PCBP3 Poly(rC)-binding protein 3 in Homo sapiens

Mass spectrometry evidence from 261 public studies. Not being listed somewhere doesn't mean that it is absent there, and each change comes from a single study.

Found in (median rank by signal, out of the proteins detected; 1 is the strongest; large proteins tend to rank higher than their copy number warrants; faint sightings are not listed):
• gingival crevicular fluid  #53 of 880 (1 study)
• endometrium  #220 of 4000 (1 study)
• tonsil  #220 of 2200 (1 study)
• adrenal gland  #300 of 3600 (1 study)
• anus  #280 of 2600 (1 study)
• NCI-H660 cells  #540 of 9500 (1 study)
• occipital cortex  #350 of 3800 (1 study)
• temporal lobe  #350 of 3800 (1 study)
• parietal cortex  #350 of 3700 (1 study)
• kidney tubules  #430 of 5000 (1 study)
• HFFF-TERT fibroblasts (Homo sapiens with Human betaherpesvirus 5)  #550 of 7800 (1 study)
• fibroblasts (Homo sapiens with Murine respirovirus)  #540 of 7300 (1 study)
• medulla oblongata  #350 of 2900 (1 study)
• seminal vesicle  #290 of 1800 (1 study)
• fibroblasts (Homo sapiens with human cytomegalovirus)  #560 of 6600 (1 study)
• Mast97 cells  #680 of 8700 (1 study)
• retina  #470 of 4100 (2 studies, 280 to 660)
• appendix  #330 of 2000 (1 study)
• C-33 A cells  #290 of 1400 (1 study)
• MAST109 cells  #740 of 8700 (1 study)
• iPSC-derived neural stem cells (Homo sapiens with Dengue virus)  #300 of 1500 (1 study)
• iPSC-derived neural stem cells  #320 of 1500 (1 study)
• HFFF-TERT fibroblasts (Homo sapiens with Vaccinia virus)  #690 of 6900 (2 studies, 480 to 900)
• KCNR cells  #780 of 8700 (1 study)
• HFFF-TERT fibroblasts  #720 of 6900 (2 studies, 510 to 930)
• SiHa cells  #350 of 1400 (1 study)
• brain  #610 of 4300 (2 studies, 340 to 890)
• dentate gyrus  #690 of 4900 (1 study)
• placenta  #510 of 2500 (1 study)
• iPSC-derived neural stem cells (Homo sapiens with Zika virus)  #410 of 1500 (1 study)
• HaCaT cells (Homo sapiens with Human alphaherpesvirus 1)  #820 of 5800 (1 study)
• IMR-32 cells  #660 of 3200 (1 study)
• BE(2)-C cells  #880 of 5400 (2 studies, 130 to 1600)
• pheochromocytoma cells  #750 of 3600 (1 study)
• myotubes  #880 of 4800 (1 study)
• differentiated neural progenitor cells  #1100 of 5900 (1 study)
• iPSC-derived neurons  #1200 of 6800 (4 studies, 370 to 4000)
• BJ fibroblasts  #740 of 2500 (1 study)
• Panc-1 cells  #1100 of 5900 (2 studies, 510 to 1800)
• iPSC-derived midbrain progenitor cells  #1200 of 6700 (1 study)
• fibroblasts  #1300 of 7000 (2 studies, 520 to 2000)
• MCF7-TR cells  #540 of 1300 (1 study)
• induced neurons  #1200 of 5900 (5 studies, 720 to 3000)
• Ramos cells  #1200 of 5500 (2 studies, 1100 to 1400)
• ovarian tumor  #1600 of 8900 (1 study)
• HaCaT cells  #1100 of 3900 (2 studies, 840 to 1400)
• PeTa cells  #1100 of 3700 (1 study)
• ovary  #1100 of 3600 (2 studies, 330 to 1800)
• K562 cells  #1500 of 7100 (9 studies, middle half 770 to 1900)
• cerebellum  #1100 of 3600 (2 studies, 400 to 1800)
• chorionic villi  #740 of 1500 (1 study)
• WaGa cells (Homo sapiens with Merkel cell polyomavirus)  #1200 of 4200 (1 study)
• iPSC-derived macrophages  #1800 of 9100 (1 study)
• thyroid  #860 of 1900 (3 studies, 260 to 1200)
• MIA PaCa-2 cells  #970 of 2500 (4 studies, 400 to 3100)
• Jurkat cells  #1700 of 6800 (5 studies, 820 to 5700)
• RCC4 cells  #1600 of 6300 (1 study)
• lymph node  #940 of 2000 (1 study)
• cerebral organoids  #1600 of 5400 (3 studies, 1100 to 4000)
• olfactory bulb  #1100 of 2700 (1 study)
• frontal cortex  #1600 of 5300 (2 studies, 360 to 2800)
• SH-SY5Y cells  #1800 of 7300 (10 studies, middle half 1400 to 2700)
• SK-N-BE(2)-C cells  #1500 of 4700 (1 study)
• CD4+ T cells  #1600 of 4900 (2 studies, 500 to 2600)
• A375 cells  #1900 of 7000 (4 studies, 940 to 3100)
• HEK293 Flp-In cells  #2100 of 8400 (1 study)
• cerebellar cortex  #900 of 1500 (1 study)
• glioma stem cells  #1700 of 5300 (2 studies, 1600 to 1800)
• HFFF-TERT fibroblasts (Homo sapiens with human cytomegalovirus)  #1800 of 5800 (1 study)
• lymphoma cell lines  #2300 of 9100 (1 study)
• DLD-1 cells  #2000 of 6400 (4 studies, 1200 to 5300)
• HK-2 cells  #1700 of 4600 (2 studies, 910 to 2500)
• UM-UC-3 cells  #1900 of 5200 (1 study)
• decidua  #1200 of 1900 (1 study)
• SUM159PT cells  #2200 of 6800 (2 studies, 470 to 3900)
• THP-1 macrophages (Homo sapiens with Vaccinia virus)  #2300 of 7200 (1 study)
• brain microvascular endothelial cells  #2200 of 6300 (2 studies, 1600 to 2800)
• chronic lymphocytic leukemia cells  #1800 of 4000 (2 studies, 1500 to 2000)
• heart  #1600 of 3200 (2 studies, 590 to 2600)
• LNCaP cells  #2500 of 7800 (2 studies, 2200 to 2800)
• H1299 cells  #2400 of 7500 (2 studies, 2000 to 2900)
• HepG2 cells  #2500 of 7900 (8 studies, middle half 1300 to 4800)
• SUP-T1 cells  #1600 of 3100 (1 study)
• germinal vesicle oocytes  #2200 of 6000 (1 study)
• A673 cells  #2200 of 5900 (2 studies, 1300 to 3200)
• fibroblasts (Homo sapiens with Human betaherpesvirus 5)  #2400 of 6900 (1 study)
• A2780 cells  #2600 of 7600 (2 studies, 1200 to 4000)
• Merkel cell carcinoma xenograft tumor (Homo sapiens with Mus musculus)  #3100 of 11000 (1 study)
• cortical organoids  #1800 of 3400 (1 study)
• paraganglioma  #1800 of 3500 (1 study)
• cartilage chondrocytes  #1700 of 3100 (1 study)
• naive T cells  #2300 of 5400 (1 study)
• liver  #2300 of 5200 (6 studies, 520 to 4300)
• AsPC-1 cells  #2000 of 4000 (1 study)
• medulloblastoma  #2800 of 7700 (2 studies, 1400 to 4300)
• skeletal muscle myotubes  #1900 of 3600 (1 study)
• THP-1 macrophages  #2700 of 6300 (2 studies, 2100 to 3200)
• motor cortex  #1900 of 3000 (1 study)
• induced pluripotent stem cells  #3000 of 7800 (7 studies, 440 to 6200)
• HT-29 cells  #2700 of 6400 (2 studies, 1900 to 3500)
• BT-549 cells  #2900 of 7200 (2 studies, 1500 to 4400)
• OVCAR-8 cells  #2700 of 6000 (1 study)
• LN-229 cells  #1900 of 2900 (1 study)
• DKFZ-BT66 cells  #2700 of 5700 (1 study)
• mammary epithelial and breast cancer cell lines  #2300 of 4300 (1 study)
• pancreatic cancer cell lines  #2100 of 3500 (1 study)
• PC-3 cells  #3100 of 7700 (2 studies, 2000 to 4200)
• memory T cells  #2600 of 5500 (1 study)
• embryonic stem cells  #3400 of 9300 (2 studies, 1300 to 5600)
• THP-1 cells  #2600 of 5200 (4 studies, 1300 to 3100)
• DKFZ-BT40 cells  #2700 of 5600 (1 study)
• MCF10A cells  #2400 of 4400 (2 studies, 930 to 3900)
• Huh1 cells  #2800 of 5900 (2 studies, 850 to 4700)
• dermal fibroblasts  #3200 of 7500 (2 studies, 790 to 5500)
• MDA-MB-231 cells  #2700 of 5700 (6 studies, 1500 to 4700)
• NB1 cells  #3300 of 8300 (2 studies, 2700 to 4000)
• HMy2.C1R cells  #3300 of 7700 (1 study)
• MKL-1 cells (Homo sapiens with Merkel cell polyomavirus)  #2300 of 3900 (1 study)
• OECM-1 cells  #3100 of 6700 (1 study)
• breast  #3200 of 7300 (1 study)
• Burkitt lymphoma tumor  #2600 of 4900 (1 study)
• 1BR3-hTERT cells  #3300 of 7400 (1 study)
• Hep3B2.1-7 cells  #3100 of 6600 (1 study)
• lung  #2900 of 5600 (2 studies, 320 to 5400)
• AGS cells  #2800 of 5300 (3 studies, 2400 to 3800)
• HAP1 cells  #3100 of 6300 (3 studies, 2200 to 4200)
• D283 Med cells  #3800 of 9600 (1 study)
• low-grade serous ovarian carcinoma cell lines  #2900 of 5500 (1 study)
• placenta barrier model  #3300 of 7000 (1 study)
• HPB-ALL cells  #2200 of 3200 (1 study)
• glioblastoma stem cells  #2300 of 3400 (1 study)
• skin  #2900 of 5300 (2 studies, 2700 to 3200)
• T cells  #2700 of 4400 (1 study)
• blastocyst  #3100 of 5800 (1 study)
• U937 cells  #3000 of 5400 (2 studies, 2200 to 3700)
• SeAx cells  #2400 of 3500 (1 study)
• trophectoderm-like cells  #3800 of 8600 (1 study)
• neurons  #3200 of 5800 (1 study)
• SNU-423 cells  #3400 of 6600 (1 study)
• cerebral cortex  #3300 of 6200 (2 studies, 3200 to 3400)
• 2-cell embryo  #3300 of 6100 (1 study)
• BeWo b30 cells  #2700 of 4000 (1 study)
• double-positive cells  #3300 of 5800 (1 study)
• EGI-1 cells  #3300 of 5800 (1 study)
• neural progenitor cells  #3300 of 5700 (1 study)
• CD4+CCR6+ T cells  #3100 of 5000 (1 study)
• tumor pericytes  #3300 of 5600 (1 study)
• HPAF-II cells  #3100 of 4900 (1 study)
• MOLT-4 cells  #3500 of 6100 (1 study)
• iPSC-derived neuronal cells  #3900 of 7600 (1 study)
• Hs 578T cells  #3300 of 5500 (1 study)
• SK-N-BE(2) cells  #3800 of 6800 (2 studies, 3400 to 4200)
• anterior lens capsule  #3500 of 5500 (1 study)
• medulloblastoma tumor  #4400 of 8300 (1 study)
• HPNE cells  #3400 of 4900 (1 study)
• MCF7 and T47D cells  #4200 of 7400 (1 study)
• T24 cells  #3700 of 5700 (1 study)
• pancreatic tumor  #4300 of 7600 (1 study)
• cultured breast cell line  #4100 of 6900 (1 study)
• gingival fibroblasts (Homo sapiens with Human alphaherpesvirus 1)  #3600 of 5200 (1 study)
• cancer cell lines  #4100 of 6600 (1 study)
• Caco-2 cells (Homo sapiens with Severe acute respiratory syndrome coronavirus 2)  #4300 of 7400 (1 study)
• A-498 cells  #4400 of 7400 (1 study)
• HUVEC  #4100 of 6500 (1 study)
• Caco-2 cells  #4400 of 7400 (1 study)
• cholangiocytes  #4500 of 7500 (1 study)
• MRC-5 cells (Homo sapiens with Simian adenovirus Y25 with Severe acute respiratory syndrome coronavirus 2)  #4000 of 5900 (1 study)
• SNU-C5 cells (Homo sapiens with Escherichia coli)  #5000 of 9100 (1 study)
• MRC-5 cells  #4000 of 5900 (1 study)
• T-ALL cells  #4500 of 7500 (1 study)
• SNU-C5 cells  #4700 of 8000 (1 study)
• U1 cells (Homo sapiens with Human immunodeficiency virus 1)  #4300 of 6400 (1 study)
• iPSC-derived microglia  #4300 of 6500 (3 studies, 1300 to 4300)
• Calu-3 cells (Homo sapiens with Severe acute respiratory syndrome coronavirus 2)  #4700 of 7400 (1 study)
• Huh7 cells  #4900 of 8200 (3 studies, 3600 to 5400)
• Ishikawa cells  #4500 of 6800 (1 study)
• Calu-3 cells  #4700 of 7400 (1 study)
• LM2 cells  #4700 of 7400 (1 study)
• 293T cells  #4800 of 7600 (1 study)
• iPSC-derived astrocytes (Homo sapiens with JC polyomavirus)  #4800 of 7600 (1 study)
• HT-1080 cells  #5100 of 8200 (1 study)
• SW480 cells  #5100 of 7900 (3 studies, 4000 to 5700)
• Huh7 cells (Homo sapiens with Severe acute respiratory syndrome coronavirus 2)  #5000 of 7600 (1 study)
• liver metastasis  #4800 of 7000 (1 study)
• white matter  #4700 of 6900 (1 study)
• SW620 cells  #5100 of 7900 (1 study)
• mammary xenograft tumor (Homo sapiens with Mus musculus)  #5200 of 8100 (1 study)
• 293T cells (Homo sapiens with Severe acute respiratory syndrome coronavirus 2)  #5000 of 7600 (1 study)
• head and neck squamous cell carcinoma tumor  #5500 of 9200 (1 study)
• Flp-In T-REx 293 cells  #5500 of 8300 (1 study)
• iPSC-derived retinal pigment epithelium  #5300 of 7600 (1 study)
• iPSC-derived neural cells  #5600 of 8300 (1 study)
• embryoid bodies  #5900 of 9000 (1 study)
• foreskin fibroblasts  #5900 of 9000 (1 study)
• prefrontal cortex  #6000 of 8500 (1 study)

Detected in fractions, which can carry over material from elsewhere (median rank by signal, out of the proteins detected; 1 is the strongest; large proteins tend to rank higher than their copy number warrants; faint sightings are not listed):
• NCCIT cells, membranes  #150 of 3400 (1 study)
• HBEC34-KT cells, culture medium  #450 of 5000 (1 study)
• fibroblasts, organelles  #790 of 6700 (1 study)
• fibroblasts, organelles (Homo sapiens with Murine respirovirus)  #810 of 6700 (1 study)
• fibroblasts, cytosol  #820 of 6100 (1 study)
• HEK293 cells, soluble fraction  #690 of 4300 (1 study)
• fibroblasts, cytosol (Homo sapiens with Murine respirovirus)  #840 of 5900 (1 study)
• fibroblasts, nucleus  #1000 of 6600 (1 study)
• fibroblasts, nucleus (Homo sapiens with Murine respirovirus)  #1000 of 6600 (1 study)
• NCI-H358 cells in decellularized lung scaffold, extracellular matrix extract (Homo sapiens with Rattus norvegicus)  #700 of 3000 (1 study)
• HD-MB03 cells, nucleus  #600 of 2200 (1 study)
• iPSC-derived cardiac fibroblast matrix, decellularized extracellular matrix  #1300 of 5700 (1 study)

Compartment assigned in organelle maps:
• nucleus (UniProt gives cytoplasm)  U2OS cells
• cytosol  NCI-H727 cells

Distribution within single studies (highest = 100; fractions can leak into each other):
• haematopoietic and lymphoid cancer cell lines 100, bone cancer cell lines 91, prostate cancer cell lines 74, autonomic ganglia cancer cell lines 72, down to thyroid cancer cells 41
• HCC1569 cells 100, HCC70 cells 71, BT-549 cells 65, MCF7 cells 55, down to HCC1187 cells 16
• MDA-MB-157 cells 100, SUM149PT cells 37, MCF7 cells 31, BT-20 cells 28, down to T47D cells 12
• BT-549 cells 100, MDA-MB-231 cells 57, HCC1599 cells 20, HCC1937 cells 19, down to SUM185PE cells 12
• fractions of neural stem cells: nucleus 100, cytosol 35, whole 31

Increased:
• human A549 lung carcinoma cells; 4 Gy ionizing radiation vs unirradiated, both PRDX6 knockdown: 1.6x (n=3)
• human A549 lung carcinoma cells; PRDX6 knockdown vs control siRNA, both with 4 Gy ionizing radiation: 1.6x (n=3)
• adipocytes differentiated in culture from stromal vascular fraction cells of human subcutaneous adipose tissue; rosiglitazone vs solvent control: 2.1x (n=7)
• embryoid bodies differentiated from human hi12 iPSCs vs human hi12 induced pluripotent stem cells; embryoid bodies vs iPSCs: 1.3x (n=3)
• human HAP1 wild-type cells; IFNγ vs untreated: 3x (n=3)
• proliferative early-passage human IMR90 lung fibroblasts; serum starvation (0.01% FBS, 1 day) vs complete medium: 1.7x (n=3)
• human hiPSC-derived Ngn2-induced neurons vs human hiPSCs; Ngn2-induced neurons (18 days) vs hiPSCs: 1.9x (n=2)
• day-12 induced neurons derived from human H9 embryonic stem cells; FAM134A/B/C, TEX264 and CCPG1 quintuple knockout vs wild type: 2.4x (n=3)
• day-12 induced neurons derived from human H9 embryonic stem cells; CCPG1 loss added to FAM134A/B/C and TEX264 quadruple knockout (quintuple vs quadruple knockout): 2.2x (n=3)
• day-12 induced neurons derived from human H9 embryonic stem cells; ATG12 knockout vs wild type: 2.5x (n=3)
• human iPSC-derived cells carrying doxycycline-inducible NGN2, cultured feeder-free; day 7 of neuronal induction vs undifferentiated iPSCs: 3.9x (n=3)
• human iPSC-derived cells carrying doxycycline-inducible NGN2, cultured feeder-free; day 14 of neuronal induction vs undifferentiated iPSCs: 4.6x (n=3)
• human KOLF2.1J iPSCs differentiated into neurons in culture; day 7 of neuronal differentiation vs undifferentiated iPSCs: 4.5x (n=5)
• human KOLF2.1J iPSCs differentiated into neurons in culture; day 10 of neuronal differentiation vs undifferentiated iPSCs: 9.2x (n=5)
• human KOLF2.1J iPSCs differentiated into neurons in culture; day 14 of neuronal differentiation vs undifferentiated iPSCs: 13x (n=5)
• human KOLF2.1J iPSCs differentiated into neurons in culture; day 21 of neuronal differentiation vs undifferentiated iPSCs: 17x (n=5)
• human KOLF2.1J iPSCs differentiated into neurons in culture; day 28 of neuronal differentiation vs undifferentiated iPSCs: 19x (n=5)
• human K562 chronic myeloid leukemia cells and their imatinib-resistant derivative ImR; imatinib-resistant ImR vs parental K562, both drug-free: 1.4x (n=4)
• human LUHMES cells differentiated towards neurons in culture; day 15 of differentiation vs day 0, wild type: 3.3x (n=3)
• early-stage non-small cell lung cancer tumours; large cell neuroendocrine carcinoma vs adenocarcinoma: 1.6x (n=10)
• human SH-SY5Y neuroblastoma cells; retinoic acid (7 days) vs vehicle: 2.3x (n=3)
• human SH-SY5Y neuroblastoma cells; differentiated vs undifferentiated, wild type: 1.5x (n=3)
• human SH-SY5Y neuroblastoma cells; differentiation for 10 days vs undifferentiated, wild type: 1.9x (n=3)
• human U251 glioblastoma cells under continuous temozolomide treatment; temozolomide for 6 days vs untreated: quantified only in Day 6 (n=5)

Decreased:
• human ASC/TERT1 adipose-derived mesenchymal stem cells carrying an empty vector; osteogenic induction for 14 days vs growth medium (day 0), mock control cells: 1.5x (n=3)
• human HEK293T cells; miR-34a vs negative control siRNA: 1.3x (n=5)
• human HT-29 colorectal adenocarcinoma cells; 25 µM mitragynine (24 h) vs DMSO vehicle: 1.5x (n=5)
• human HT-29 colorectal adenocarcinoma cells; 50 µM mitragynine (24 h) vs DMSO vehicle: 1.9x (n=5)
• human Huh7 hepatoma cells; 10 mM FAC with copper vs untreated: 1.6x (n=4)
• proliferative early-passage human IMR90 lung fibroblasts; Inflachromene (5 days) vs untreated: 1.7x (n=3)
• H9 human embryonic stem cells differentiating into induced neurons by NGN2 induction; day 1 vs day 0 of neuronal differentiation: 1.5x (n=2)
• H9 human embryonic stem cells differentiating into induced neurons by NGN2 induction; day 2 vs day 0 of neuronal differentiation: 1.7x (n=2)
• H9 human embryonic stem cells differentiating into induced neurons by NGN2 induction; day 4 vs day 0 of neuronal differentiation: 1.7x (n=2)
• H9 human embryonic stem cells differentiating into induced neurons by NGN2 induction; day 6 vs day 0 of neuronal differentiation: 1.6x (n=2)
• H9 human embryonic stem cells differentiating into induced neurons by NGN2 induction; day 8 vs day 0 of neuronal differentiation: 1.3x (n=2)
• human iPSC-derived NGN2-induced glial-free excitatory neurons (igNeurons) differentiated from iPSCs; 9 days of differentiation vs undifferentiated iPSCs: 2x (n=3)
• human iPSC-derived NGN2-induced glial-free excitatory neurons (igNeurons) differentiated from iPSCs; day 40 neurons vs undifferentiated iPSCs: 3.3x (n=3)
• human induced pluripotent stem cells differentiated into keratinocytes in culture; day 17 of differentiation vs day 0: 1.6x (n=5)
• human NGN3-inducible iPSC-derived neurons (NGN3m line) differentiated in culture; day 3 vs day 0 of doxycycline-induced NGN3 differentiation: 2.3x (n=3)
• human NGN3-inducible iPSC-derived neurons (NGN3m line) differentiated in culture; day 5 vs day 0 of doxycycline-induced NGN3 differentiation: 2.2x (n=3)
• primary human myotubes differentiated in culture from skeletal muscle myoblasts in serum-free medium; day 10 vs day 1 of differentiation, without IGF1: 1.7x (n=4)
• human ReNcell neural stem cells differentiated into neurons; day 8 vs day 0 of neuronal induction, 2D culture: 1.4x (n=2)
• human ReNcell neural stem cells differentiated into neurons; day 18 vs day 0 of neuronal induction, 2D culture: 1.4x (n=2)
• in vitro differentiated human SGBS adipocytes; 10 µM TBBPS vs DMSO (8 days): 2.1x (n=4)
• in vitro differentiated human SGBS adipocytes; 10 µM TCBPA vs DMSO (8 days): 1.8x (n=4)
• human U1 promonocytic cells latently infected with HIV-1; DON plus prostratin vs untreated: 1.4x (n=3)
• human UM-Chor1 chordoma cells expressing Cas9; TBXT-inhibiting DARPin D4 vs control DARPin E3_5, both with non-targeting sgRNA: 1.8x (n=3)

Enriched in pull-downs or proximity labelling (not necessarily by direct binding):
• BioID proximity-labeling pull-downs from human Flp-In T-REx 293 cells; BirA-ADAR1 p150 vs BirA-GFP, both interferon alpha 2a treated: quantified only in p150 IFN (n=3)
• biotinylated DNA pull-downs from nuclear extracts of human glioblastoma stem cells; IQGAP3 promoter region 1 DNA pull-down vs control pull-down: quantified only in promoter region 1 (n=2)
• biotinylated DNA pull-downs from nuclear extracts of human glioblastoma stem cells; IQGAP3 promoter region 2 DNA pull-down vs control pull-down: quantified only in promoter region 2 (n=2)

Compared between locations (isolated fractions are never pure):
• Homo sapiens CD4+ T cells; nucleus vs cytosol, resting cells: 2.6x higher (n=3)
• Homo sapiens; immortalized HCMEC/D3 cells vs primary HBMVEC: 2x higher (n=3)
• human neural stem cells; nucleus vs whole cell input: 3x higher (n=4)
• human neural stem cells; nucleus vs cytosol: 2.7x higher (n=4)
• Homo sapiens; ductal organoids vs exocrine tissue: quantified only in Ductal organoids (n=2)